Title: LOC107927806 Endo-1,31,4-beta-D-glucanase in Gossypium hirsutum

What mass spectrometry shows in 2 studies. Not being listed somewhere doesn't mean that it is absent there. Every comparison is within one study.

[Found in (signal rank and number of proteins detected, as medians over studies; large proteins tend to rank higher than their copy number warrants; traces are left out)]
- mature pollen  #480 of 4400 (1 study)
- pollen  #410 of 810 (1 study)
- pollen, binucleate microspore stage  #2700 of 4500 (1 study)